**Adgrl1 Adhesion G protein-coupled receptor L1, Rattus norvegicus**

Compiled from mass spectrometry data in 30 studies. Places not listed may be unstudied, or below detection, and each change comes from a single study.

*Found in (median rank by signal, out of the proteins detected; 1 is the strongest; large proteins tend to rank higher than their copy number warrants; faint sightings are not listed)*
• PC12 cells; no. 700 of 3900 (1 study)
• frontal cortex; no. 1200 of 5800 (2 studies, 980 to 1400)
• visual cortex; no. 710 of 1900 (1 study)
• lateral septum; no. 1000 of 3800 (1 study)
• medial amygdala; no. 1100 of 4500 (1 study)
• medial prefrontal cortex; no. 1400 of 4500 (1 study)
• neocortex; no. 1300 of 3300 (1 study)
• hippocampus; no. 1600 of 4800 (7 studies, 1100 to 2400)
• brain; no. 1400 of 3300 (6 studies, 530 to 3100)
• spinal cord; no. 1900 of 6200 (3 studies, 1800 to 2200)
• nucleus accumbens; no. 2000 of 5900 (2 studies, 1200 to 2700)
• cortical neurons; no. 1800 of 4700 (1 study)
• cerebellum molecular layer; no. 2200 of 5100 (1 study)
• cerebral cortex; no. 2000 of 3900 (1 study)
• neurointermediate lobe of pituitary; no. 3300 of 7400 (2 studies, 3100 to 3500)
• cerebellar white matter; no. 3300 of 4900 (1 study)

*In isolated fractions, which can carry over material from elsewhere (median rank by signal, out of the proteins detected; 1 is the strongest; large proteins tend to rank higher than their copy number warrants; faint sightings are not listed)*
• frontal cortex, synaptosomes; no. 660 of 6700 (1 study)
• cultured neuronal cells, culture medium; no. 580 of 2900 (1 study)
• hippocampus, synaptoneurosomes; no. 940 of 3800 (1 study)

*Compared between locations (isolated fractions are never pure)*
• Rattus norvegicus; liver vs brain: 6.3-fold lower (n=8, technical repeats)